== Uncharacterized protein (CHLRE_02g091550v5) in Chlamydomonas reinhardtii ==

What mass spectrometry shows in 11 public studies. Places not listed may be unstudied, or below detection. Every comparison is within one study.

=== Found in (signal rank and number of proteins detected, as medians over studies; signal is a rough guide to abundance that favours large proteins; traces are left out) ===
• cultured cells [#1100 of 2700 (9 studies, middle half 960 to 1200)]

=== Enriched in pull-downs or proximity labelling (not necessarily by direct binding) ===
• anti-HA pull-downs from Chlamydomonas reinhardtii cells | HA-tagged uS3 pull-down (chloramphenicol) vs wild-type untagged control pull-down | quantified only in uS3 chloramphenicol (n=3)
• anti-HA pull-downs of plastid ribosomes (uL5c-HA) from Chlamydomonas reinhardtii CC-1690 cells vs anti-HA pull-downs from Chlamydomonas reinhardtii CC-1690 cells without HA-tagged protein | uL5c-HA pull-down vs untagged control, both after 15 min at 40 °C | 5.9x (n=3)